Title: Uncharacterized protein (Amuc_1100), Akkermansia muciniphila

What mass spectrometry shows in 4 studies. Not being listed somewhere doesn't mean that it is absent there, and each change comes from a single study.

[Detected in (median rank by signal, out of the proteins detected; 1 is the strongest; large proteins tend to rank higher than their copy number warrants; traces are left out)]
• cultured cells: rank 130 of 710 (3 studies, 130 to 220)
• feces (Mus musculus with Bacteroides caecimuris with Akkermansia muciniphila): rank 2200 of 3900 (1 study)

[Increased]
• added Akkermansia muciniphila vs Bacteroides caecimuris alone, in control mice [feces of gnotobiotic mice colonized with Bacteroides caecimuris]: quantified only in wild type, +Akkermansia (n=6)
• added Akkermansia muciniphila vs Bacteroides caecimuris alone, in Hsp60-deleted mice [feces of gnotobiotic mice colonized with Bacteroides caecimuris]: quantified only in Hsp60 deletion, +Akkermansia (n=6)